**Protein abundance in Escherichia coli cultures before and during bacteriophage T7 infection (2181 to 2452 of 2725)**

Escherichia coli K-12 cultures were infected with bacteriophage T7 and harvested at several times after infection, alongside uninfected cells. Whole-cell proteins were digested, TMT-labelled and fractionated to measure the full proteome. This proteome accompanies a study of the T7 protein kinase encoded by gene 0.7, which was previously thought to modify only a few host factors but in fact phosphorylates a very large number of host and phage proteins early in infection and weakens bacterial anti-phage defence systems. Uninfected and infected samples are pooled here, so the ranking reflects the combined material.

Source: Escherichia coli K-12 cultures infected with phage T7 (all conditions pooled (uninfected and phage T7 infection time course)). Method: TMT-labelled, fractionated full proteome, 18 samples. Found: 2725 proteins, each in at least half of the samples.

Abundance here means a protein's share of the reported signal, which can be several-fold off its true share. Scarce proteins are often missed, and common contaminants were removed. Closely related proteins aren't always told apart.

2181. cecR, HTH-type transcriptional dual regulator CecR [P0ACU0] | 8.7 ppm
2182. rtcA, RNA 3'-terminal phosphate cyclase [P46849] | 8.6 ppm
2183. ygeY, Uncharacterized protein YgeY [P65807] | 8.6 ppm
2184. tag, DNA-3-methyladenine glycosylase 1 [P05100] | 8.6 ppm
2185. leuD, 3-isopropylmalate dehydratase small subunit [P30126] | 8.5 ppm
2186. yeeA, Inner membrane protein YeeA [P33011] | 8.5 ppm
2187. ypfN, UPF0370 protein YpfN [Q2EET2] | 8.5 ppm
2188. ygeR, Uncharacterized lipoprotein YgeR [Q46798] | 8.5 ppm
2189. kptA, RNA 2'-phosphotransferase [P39380] | 8.4 ppm
2190. yhdN, Uncharacterized protein YhdN [P36677] | 8.4 ppm
2191. livG, High-affinity branched-chain amino acid transport ATP-binding protein LivG [P0A9S7] | 8.3 ppm
2192. yaiA, Uncharacterized protein YaiA [P0AAN5] | 8.3 ppm
2193. fliA, RNA polymerase sigma factor FliA [P0AEM6] | 8.2 ppm
2194. torR, TorCAD operon transcriptional regulatory protein TorR [P38684] | 8.2 ppm
2195. yegH, UPF0053 protein YegH [P76389] | 8.2 ppm
2196. yrdD, Uncharacterized protein YrdD [P45771] | 8.2 ppm
2197. nhaB, Na(+)/H(+) antiporter NhaB [P0AFA7] | 8.2 ppm
2198. btsS, Sensor histidine kinase BtsS [P0AD14] | 8.1 ppm
2199. yeaE, Methylglyoxal reductase YeaE [P76234] | 8.1 ppm
2200. prkB, Probable phosphoribulokinase [P0AEX5] | 8.1 ppm
2201. tdcA, HTH-type transcriptional regulator TdcA [P0ACQ7] | 8 ppm
2202. yhaK, Pirin-like protein YhaK [P42624] | 8 ppm
2203. dacD, D-alanyl-D-alanine carboxypeptidase DacD [P33013] | 8 ppm
2204. rspA, Starvation-sensing protein RspA [P38104] | 8 ppm
2205. xdhB, Putative xanthine dehydrogenase FAD-binding subunit XdhB [Q46800] | 7.9 ppm
2206. livF, High-affinity branched-chain amino acid transport ATP-binding protein LivF [P22731] | 7.9 ppm
2207. fdhF, Formate dehydrogenase H [P07658] | 7.9 ppm
2208. mltC, Membrane-bound lytic murein transglycosylase C [P0C066] | 7.8 ppm
2209. yegV, Uncharacterized sugar kinase YegV [P76419] | 7.8 ppm
2210. ggt, Glutathione hydrolase proenzyme [P18956] | 7.8 ppm
2211. sprT, Protein SprT [P39902] | 7.8 ppm
2212. glcC, Glc operon transcriptional activator [P0ACL5] | 7.7 ppm
2213. yfeC, Uncharacterized protein YfeC [P0AD37] | 7.7 ppm
2214. mepH, Murein DD-endopeptidase MepH [P76190] | 7.7 ppm
2215. betT, High-affinity choline transport protein [P0ABC9] | 7.7 ppm
2216. yqjA, Inner membrane protein YqjA [P0AA63] | 7.6 ppm
2217. cho, Excinuclease cho [P76213] | 7.6 ppm
2218. yahB, Uncharacterized HTH-type transcriptional regulator YahB [P77700] | 7.6 ppm
2219. aaeA, p-hydroxybenzoic acid efflux pump subunit AaeA [P46482] | 7.6 ppm
2220. metF, 5,10-methylenetetrahydrofolate reductase [P0AEZ1] | 7.6 ppm
2221. yjhH, Probable 2-dehydro-3-deoxy-D-pentonate aldolase YjhH [P39359] | 7.5 ppm
2222. frdD, Fumarate reductase subunit D [P0A8Q3] | 7.5 ppm
2223. aaeR, HTH-type transcriptional activator AaeR [P67662] | 7.4 ppm
2224. dtpA, Dipeptide and tripeptide permease A [P77304] | 7.4 ppm
2225. rstA, Transcriptional regulatory protein RstA [P52108] | 7.4 ppm
2226. trpE, Anthranilate synthase component 1 [P00895] | 7.4 ppm
2227. basS, Sensor protein BasS [P30844] | 7.4 ppm
2228. yhjD, Inner membrane protein YhjD [P37642] | 7.4 ppm
2229. mlaE, Intermembrane phospholipid transport system permease protein MlaE [P64606] | 7.4 ppm
2230. ltnD, L-threonate dehydrogenase [Q46888] | 7.4 ppm
2231. insG, Transposase InsG for insertion sequence element IS4 [P03835] | 7.4 ppm
2232. yecE, UPF0759 protein YecE [P37348] | 7.3 ppm
2233. xylB, Xylulose kinase [P09099] | 7.3 ppm
2234. soxR, Redox-sensitive transcriptional activator SoxR [P0ACS2] | 7.3 ppm
2235. cusS, Sensor histidine kinase CusS [P77485] | 7.3 ppm
2236. scpB, Methylmalonyl-CoA decarboxylase [P52045] | 7.3 ppm
2237. yhbO, Protein/nucleic acid deglycase 2 [P45470] | 7.3 ppm
2238. fliK, Flagellar hook-length control protein [P52614] | 7.3 ppm
2239. mcrC, Type IV methyl-directed restriction enzyme EcoKMcrBC [P15006] | 7.3 ppm
2240. yhjC, Uncharacterized HTH-type transcriptional regulator YhjC [P37641] | 7.2 ppm
2241. yjeI, Uncharacterized protein YjeI [P0AF70] | 7.2 ppm
2242. intZ, Prophage integrase IntZ [P76542] | 7.2 ppm
2243. yieL, Uncharacterized protein YieL [P31471] | 7.2 ppm
2244. bioC, Malonyl-[acyl-carrier protein] O-methyltransferase [P12999] | 7.2 ppm
2245. ubiA, 4-hydroxybenzoate octaprenyltransferase [P0AGK1] | 7.2 ppm
2246. gadC, Glutamate/gamma-aminobutyrate antiporter [P63235] | 7.2 ppm
2247. blc, Outer membrane lipoprotein Blc [P0A901] | 7.1 ppm
2248. ybfA, Uncharacterized protein YbfA [P0AAU2] | 7.1 ppm
2249. atpB, ATP synthase subunit a [P0AB98] | 7.1 ppm
2250. garK, Glycerate 2-kinase [P23524] | 7.1 ppm
2251. fetB, Probable iron export permease protein FetB [P77307] | 7.1 ppm
2252. yheV, Uncharacterized protein YheV [P0ADW8] | 7.1 ppm
2253. mutH, DNA mismatch repair protein MutH [P06722] | 7 ppm
2254. yjiN, Uncharacterized protein YjiN [P39385] | 7 ppm
2255. ynfF, Probable dimethyl sulfoxide reductase chain YnfF [P77783] | 7 ppm
2256. yaeP, UPF0253 protein YaeP [P0A8K5] | 7 ppm
2257. ugd, UDP-glucose 6-dehydrogenase [P76373] | 7 ppm
2258. mpaA, Murein peptide amidase A [P0ACV6] | 7 ppm
2259. cusB, Cation efflux system protein CusB [P77239] | 6.9 ppm
2260. ulaB, Ascorbate-specific PTS system EIIB component [P69822] | 6.9 ppm
2261. eutK, Bacterial microcompartment shell protein EutK [P76540] | 6.9 ppm
2262. ydeI, Uncharacterized protein YdeI [P31130] | 6.9 ppm
2263. ybdL, Methionine aminotransferase [P77806] | 6.9 ppm
2264. malS, Periplasmic alpha-amylase [P25718] | 6.9 ppm
2265. ybbA, Uncharacterized ABC transporter ATP-binding protein YbbA [P0A9T8] | 6.9 ppm
2266. narK, Nitrate/nitrite antiporter NarK [P10903] | 6.9 ppm
2267. recO, DNA repair protein RecO [P0A7H3] | 6.8 ppm
2268. nudG, CTP pyrophosphohydrolase [P77788] | 6.8 ppm
2269. yhjX, Uncharacterized MFS-type transporter YhjX [P37662] | 6.7 ppm
2270. borD, Prophage lipoprotein Bor homolog [P77330] | 6.7 ppm
2271. sapC, Putrescine export system permease protein SapC [P0AGH5] | 6.7 ppm
2272. flgI, Flagellar P-ring protein [P0A6S3] | 6.7 ppm
2273. yphC, Uncharacterized zinc-type alcohol dehydrogenase-like protein YphC [P77360] | 6.7 ppm
2274. yhhA, Uncharacterized protein YhhA [P0ADX7] | 6.7 ppm
2275. mobB, Molybdopterin-guanine dinucleotide biosynthesis adapter protein [P32125] | 6.7 ppm
2276. nuoA, NADH-quinone oxidoreductase subunit A [P0AFC3] | 6.7 ppm
2277. yphF, ABC transporter periplasmic-binding protein YphF [P77269] | 6.6 ppm
2278. yjbQ, UPF0047 protein YjbQ [P0AF48] | 6.6 ppm
2279. sutR, HTH-type transcriptional regulator SutR [P77626] | 6.6 ppm
2280. mhpD, 2-keto-4-pentenoate hydratase [P77608] | 6.6 ppm
2281. yfdI, Uncharacterized protein YfdI [P76507] | 6.6 ppm
2282. yffR, Uncharacterized protein YffR [P76549] | 6.6 ppm
2283. prpB, 2-methylisocitrate lyase [P77541] | 6.6 ppm
2284. epmC, Elongation factor P lysine hydroxylase [P76938] | 6.6 ppm
2285. nadA, Quinolinate synthase [P11458] | 6.5 ppm
2286. metR, HTH-type transcriptional regulator MetR [P0A9F9] | 6.5 ppm
2287. yjiR, Uncharacterized HTH-type transcriptional regulator YjiR [P39389] | 6.5 ppm
2288. ycfS, Probable L,D-transpeptidase YcfS [P75954] | 6.5 ppm
2289. cheW, Chemotaxis protein CheW [P0A964] | 6.5 ppm
2290. pgpC, Phosphatidylglycerophosphatase C [P0AD42] | 6.4 ppm
2291. lysP, Lysine-specific permease LysP [P25737] | 6.4 ppm
2292. hyaB, Hydrogenase-1 large chain [P0ACD8] | 6.4 ppm
2293. nemR, HTH-type transcriptional repressor NemR [P67430] | 6.3 ppm
2294. ccp, Cytochrome c peroxidase Ccp [P37197] | 6.2 ppm
2295. yjeJ, Uncharacterized protein YjeJ [P39279] | 6.1 ppm
2296. hycI, Hydrogenase 3 maturation protease [P0AEV9] | 6.1 ppm
2297. yhhJ, Inner membrane transport permease YhhJ [P0AGH1] | 6.1 ppm
2298. trpGD, Bifunctional protein TrpGD [P00904] | 6.1 ppm
2299. zinT, Metal-binding protein ZinT [P76344] | 6.1 ppm
2300. yqiK, Flotillin family inner membrane protein YqiK [P77306] | 6.1 ppm
2301. nrfA, Cytochrome c-552 [P0ABK9] | 6 ppm
2302. yghG, Lipoprotein YghG [Q46835] | 6 ppm
2303. nuoL, NADH-quinone oxidoreductase subunit L [P33607] | 6 ppm
2304. fumE, Fumarase E [P11663] | 6 ppm
2305. yceM, Putative oxidoreductase YceM [P75931] | 6 ppm
2306. acpT, 4'-phosphopantetheinyl transferase AcpT [P37623] | 6 ppm
2307. nrdG, Anaerobic ribonucleoside-triphosphate reductase-activating protein [P0A9N8] | 6 ppm
2308. entH, Proofreading thioesterase EntH [P0A8Y8] | 5.9 ppm
2309. ulaG, Probable L-ascorbate-6-phosphate lactonase UlaG [P39300] | 5.9 ppm
2310. yfeW, Putative D-alanyl-D-alanine carboxypeptidase [P77619] | 5.9 ppm
2311. bssS, Biofilm regulator BssS [P0AB33] | 5.8 ppm
2312. nrdH, Glutaredoxin-like protein NrdH [P0AC65] | 5.8 ppm
2313. ydjL, Uncharacterized zinc-type alcohol dehydrogenase-like protein YdjL [P77539] | 5.8 ppm
2314. yadI, Putative phosphotransferase enzyme IIA component YadI [P36881] | 5.7 ppm
2315. fcl, GDP-L-fucose synthase [P32055] | 5.7 ppm
2316. rnm, 5'-3' exoribonuclease Rnm [P77766] | 5.7 ppm
2317. ybcH, Uncharacterized protein YbcH [P37325] | 5.7 ppm
2318. nudL, Uncharacterized Nudix hydrolase NudL [P43337] | 5.7 ppm
2319. amiD, N-acetylmuramoyl-L-alanine amidase AmiD [P75820] | 5.7 ppm
2320. mcrA, Type IV methyl-directed restriction enzyme EcoKMcrA [P24200] | 5.6 ppm
2321. yedF, Putative sulfur carrier protein YedF [P0AA31] | 5.6 ppm
2322. ybiX, PKHD-type hydroxylase YbiX [P75779] | 5.6 ppm
2323. ydfO, Uncharacterized protein YdfO [P76156] | 5.6 ppm
2324. yfhG, Uncharacterized protein YfhG [P0AD44] | 5.6 ppm
2325. yebE, Inner membrane protein YebE [P33218] | 5.6 ppm
2326. mrdB, Peptidoglycan glycosyltransferase MrdB [P0ABG7] | 5.6 ppm
2327. yoeB, Toxin YoeB [P69348] | 5.6 ppm
2328. folM, Dihydromonapterin reductase [P0AFS3] | 5.5 ppm
2329. ydcT, Uncharacterized ABC transporter ATP-binding protein YdcT [P77795] | 5.5 ppm
2330. fieF, Cation-efflux pump FieF [P69380] | 5.5 ppm
2331. tufA, Elongation factor Tu 1 [P0CE47] | 5.5 ppm
2332. idnR, HTH-type transcriptional regulator IdnR [P39343] | 5.5 ppm
2333. pptA, Tautomerase PptA [P31992] | 5.5 ppm
2334. fliD, Flagellar hook-associated protein 2 [P24216] | 5.4 ppm
2335. yphH, Uncharacterized protein YphH [P76586] | 5.4 ppm
2336. eutM, Bacterial microcompartment shell protein EutM [P0ABF4] | 5.4 ppm
2337. putP, Sodium/proline symporter [P07117] | 5.4 ppm
2338. abpB, Anti-bacteriophage protein B [P52126] | 5.4 ppm
2339. dgoD, D-galactonate dehydratase [Q6BF17] | 5.4 ppm
2340. ygdR, Uncharacterized lipoprotein YgdR [P65294] | 5.3 ppm
2341. mdlA, Multidrug resistance-like ATP-binding protein MdlA [P77265] | 5.3 ppm
2342. bdcA, Cyclic-di-GMP-binding biofilm dispersal mediator protein [P39333] | 5.3 ppm
2343. recX, Regulatory protein RecX [P33596] | 5.3 ppm
2344. ytfH, Uncharacterized HTH-type transcriptional regulator YtfH [P0ACN2] | 5.2 ppm
2345. ybaE, Uncharacterized protein YbaE [P46890] | 5.2 ppm
2346. cstA, Peptide transporter CstA [P15078] | 5.2 ppm
2347. yqeA, Carbamate kinase-like protein YqeA [Q46807] | 5.2 ppm
2348. ghxP, Guanine/hypoxanthine permease GhxP [P0AF52] | 5.2 ppm
2349. ybjP, Uncharacterized lipoprotein YbjP [P75818] | 5.2 ppm
2350. cysN, Sulfate adenylyltransferase subunit 1 [P23845] | 5.1 ppm
2351. pdeB, Probable cyclic di-GMP phosphodiesterase PdeB [P77473] | 5.1 ppm
2352. ptrB, Protease 2 [P24555] | 5.1 ppm
2353. yacG, DNA gyrase inhibitor YacG [P0A8H8] | 5.1 ppm
2354. ygfA, 5-formyltetrahydrofolate cyclo-ligase [P0AC28] | 5.1 ppm
2355. pstA, Phosphate transport system permease protein PstA [P07654] | 5 ppm
2356. ybiW, Probable dehydratase YbiW [P75793] | 5 ppm
2357. nudI, Nucleoside triphosphatase NudI [P52006] | 5 ppm
2358. nrdI, Protein NrdI [P0A772] | 5 ppm
2359. modC, Molybdenum import ATP-binding protein ModC [P09833] | 4.9 ppm
2360. ygfX, Inner membrane protein YgfX [Q46824] | 4.9 ppm
2361. yfaE, Uncharacterized ferredoxin-like protein YfaE [P0ABW3] | 4.9 ppm
2362. cof, HMP-PP phosphatase [P46891] | 4.9 ppm
2363. ampG, Anhydromuropeptide permease [P0AE16] | 4.9 ppm
2364. yedP, Mannosyl-3-phosphoglycerate phosphatase [P76329] | 4.9 ppm
2365. pmrD, Signal transduction protein PmrD [P37590] | 4.9 ppm
2366. aat, Leucyl/phenylalanyl-tRNA--protein transferase [P0A8P1] | 4.9 ppm
2367. gltJ, Glutamate/aspartate import permease protein GltJ [P0AER3] | 4.9 ppm
2368. nlpC, Probable endopeptidase NlpC [P23898] | 4.9 ppm
2369. yqjK, Uncharacterized protein YqjK [Q47710] | 4.8 ppm
2370. tusC, Protein TusC [P45531] | 4.8 ppm
2371. ymjA, Uncharacterized protein YmjA [P0ACV8] | 4.8 ppm
2372. marA, Multiple antibiotic resistance protein MarA [P0ACH5] | 4.8 ppm
2373. coaE, Dephospho-CoA kinase [P0A6I9] | 4.8 ppm
2374. lldP, L-lactate permease [P33231] | 4.8 ppm
2375. nlpA, Lipoprotein 28 [P04846] | 4.8 ppm
2376. viaA, Regulatory protein ViaA [P0ADN0] | 4.8 ppm
2377. melR, Melibiose operon regulatory protein [P0ACH8] | 4.7 ppm
2378. bcsG, Cellulose biosynthesis protein BcsG [P37659] | 4.7 ppm
2379. yfcA, Probable membrane transporter protein YfcA [P0AD30] | 4.7 ppm
2380. yciZ, UPF0509 protein YciZ [A5A614] | 4.7 ppm
2381. chaB, Putative cation transport regulator ChaB [P0AE63] | 4.7 ppm
2382. ybgS, Uncharacterized protein YbgS [P0AAV6] | 4.7 ppm
2383. hypF, Carbamoyltransferase HypF [P30131] | 4.7 ppm
2384. plsY, Probable glycerol-3-phosphate acyltransferase [P60782] | 4.7 ppm
2385. ptsA, Multiphosphoryl transfer protein 2 [P32670] | 4.7 ppm
2386. mobA, Molybdenum cofactor guanylyltransferase [P32173] | 4.6 ppm
2387. thrP, Threonine/serine transporter ThrP [P27837] | 4.6 ppm
2388. pxpA, 5-oxoprolinase subunit A [P75746] | 4.6 ppm
2389. argC, N-acetyl-gamma-glutamyl-phosphate reductase [P11446] | 4.6 ppm
2390. yjiE, HTH-type transcriptional regulator YjiE [P39376] | 4.6 ppm
2391. gntU, Low-affinity gluconate transporter [P0AC96] | 4.6 ppm
2392. zraS, Sensor histidine kinase ZraS [P14377] | 4.6 ppm
2393. wcaK, Colanic acid biosynthesis protein WcaK [P71242] | 4.6 ppm
2394. yieK, Uncharacterized protein YieK [P31470] | 4.5 ppm
2395. uspC, Universal stress protein C [P46888] | 4.5 ppm
2396. etp, Low molecular weight protein-tyrosine-phosphatase Etp [P0ACZ2] | 4.5 ppm
2397. ycjQ, D-guloside 3-dehydrogenase [P76043] | 4.5 ppm
2398. kbaZ, D-tagatose-1,6-bisphosphate aldolase subunit KbaZ [P0C8K0] | 4.5 ppm
2399. fecC, Fe(3+) dicitrate transport system permease protein FecC [P15030] | 4.5 ppm
2400. yafP, Uncharacterized N-acetyltransferase YafP [Q47158] | 4.5 ppm
2401. ybbJ, Inner membrane protein YbbJ [P0AAS3] | 4.5 ppm
2402. sfsB, Sugar fermentation stimulation protein B [P0ACH1] | 4.4 ppm
2403. yehI, Uncharacterized protein YehI [P33346] | 4.4 ppm
2404. arsR, Arsenical resistance operon repressor [P37309] | 4.4 ppm
2405. appA, Phytase AppA [P07102] | 4.4 ppm
2406. ydjJ, Uncharacterized zinc-type alcohol dehydrogenase-like protein YdjJ [P77280] | 4.3 ppm
2407. yajR, Inner membrane transport protein YajR [P77726] | 4.3 ppm
2408. yodD, Uncharacterized protein YodD [P64519] | 4.3 ppm
2409. ydjG, NADH-specific methylglyoxal reductase [P77256] | 4.3 ppm
2410. ptsO, Phosphocarrier protein NPr [P0A9N0] | 4.3 ppm
2411. yhcN, Uncharacterized protein YhcN [P64614] | 4.3 ppm
2412. yjfJ, Uncharacterized protein YjfJ [P0AF78] | 4.3 ppm
2413. yjcO, Sel1-repeat-containing protein YjcO [P0AF56] | 4.2 ppm
2414. yfcG, Disulfide-bond oxidoreductase YfcG [P77526] | 4.2 ppm
2415. yfaS, Putative alpha-2-macroglobulin homolog [P76464] | 4.2 ppm
2416. yjhG, D-xylonate dehydratase YjhG [P39358] | 4.2 ppm
2417. caiB, L-carnitine CoA-transferase [P31572] | 4.1 ppm
2418. nuoK, NADH-quinone oxidoreductase subunit K [P0AFE4] | 4.1 ppm
2419. fhlA, Formate hydrogenlyase transcriptional activator FhlA [P19323] | 4 ppm
2420. uhpB, Signal transduction histidine-protein kinase/phosphatase UhpB [P09835] | 4 ppm
2421. dinD, DNA damage-inducible protein D [P23840] | 4 ppm
2422. exuT, Hexuronate transporter [P0AA78] | 4 ppm
2423. rtcR, Transcriptional regulatory protein RtcR [P38035] | 4 ppm
2424. argA, Amino-acid acetyltransferase [P0A6C5] | 4 ppm
2425. bhsA, Multiple stress resistance protein BhsA [P0AB40] | 4 ppm
2426. manB, Phosphomannomutase [P24175] | 4 ppm
2427. mdtE, Multidrug resistance protein MdtE [P37636] | 4 ppm
2428. pphB, Serine/threonine-protein phosphatase 2 [P55799] | 4 ppm
2429. gfcD, Uncharacterized lipoprotein GfcD [P75882] | 4 ppm
2430. betI, HTH-type transcriptional regulator BetI [P17446] | 4 ppm
2431. xylA, Xylose isomerase [P00944] | 3.9 ppm
2432. chiP, Chitoporin [P75733] | 3.9 ppm
2433. ykgM, Large ribosomal subunit protein bL31B [P0A7N1] | 3.9 ppm
2434. yddM, Uncharacterized HTH-type transcriptional regulator YddM [P67699] | 3.9 ppm
2435. otsB, Trehalose-6-phosphate phosphatase [P31678] | 3.9 ppm
2436. ftsB, Cell division protein FtsB [P0A6S5] | 3.9 ppm
2437. intB, Putative protein IntB [P39347] | 3.9 ppm
2438. ypeB, Uncharacterized protein YpeB [P0AD40] | 3.9 ppm
2439. flhD, Flagellar transcriptional regulator FlhD [P0A8S9] | 3.8 ppm
2440. yicN, Uncharacterized protein YicN [P0ADL3] | 3.8 ppm
2441. metAS, Homoserine O-succinyltransferase [P07623] | 3.8 ppm
2442. atl, DNA base-flipping protein [P0AFP2] | 3.8 ppm
2443. ydcJ, 2-oxoadipate dioxygenase/decarboxylase [P76097] | 3.8 ppm
2444. yiaU, Uncharacterized HTH-type transcriptional regulator YiaU [P37682] | 3.8 ppm
2445. yicI, Alpha-xylosidase [P31434] | 3.7 ppm
2446. hiuH, 5-hydroxyisourate hydrolase [P76341] | 3.7 ppm
2447. narQ, Nitrate/nitrite sensor protein NarQ [P27896] | 3.7 ppm
2448. hcaR, Hca operon transcriptional activator HcaR [Q47141] | 3.7 ppm
2449. glnP, Glutamine transport system permease protein GlnP [P0AEQ6] | 3.7 ppm
2450. ycjR, 3-dehydro-D-guloside 4-epimerase [P76044] | 3.7 ppm
2451. yedE, Probable transporter YedE [P31064] | 3.6 ppm
2452. yijO, Uncharacterized HTH-type transcriptional regulator YijO [P32677] | 3.5 ppm